# TGIF2LX Homeobox protein TGIF2LX, Homo sapiens [Q8IUE1]

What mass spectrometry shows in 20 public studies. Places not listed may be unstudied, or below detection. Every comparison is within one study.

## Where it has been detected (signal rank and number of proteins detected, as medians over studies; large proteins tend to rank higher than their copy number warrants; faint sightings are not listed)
  NBL-S cells [no. 1500 of 3900 (1 study)]
  U2OS cells [no. 2700 of 7500 (6 studies, 2200 to 3700)]
  NLF cells [no. 2000 of 3600 (1 study)]
  SH-SY5Y cells [no. 3100 of 8600 (8 studies, middle half 2500 to 3500)]
  MDA-MB-231 cells [no. 4800 of 7700 (1 study)]
  HMy2.C1R cells [no. 5000 of 7700 (1 study)]
  1321N1 cells [no. 7500 of 11000 (1 study)]

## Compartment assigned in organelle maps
  nucleus [U2OS cells]
  nucleus/chromatin [U2OS cells]

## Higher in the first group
  human NCI-H1944 lung adenocarcinoma cells; IFN-γ (48 h) vs no IFN-γ, both with PTP4A1 siRNA: 1.5x (n=3)
  human SH-SY5Y neuroblastoma cells; differentiated vs undifferentiated, wild type: 1.7x (n=3)
  human SH-SY5Y neuroblastoma cells; retinoic acid then retinoic acid plus TPA in 10% FBS for 6 days vs undifferentiated: 2.2x (n=3)
  human SH-SY5Y neuroblastoma cells; retinoic acid in 3% FBS for 6 days vs undifferentiated: 1.6x (n=3)
  human SH-SY5Y neuroblastoma cells; retinoic acid then retinoic acid plus TPA in 3% FBS for 6 days vs undifferentiated: 2x (n=3)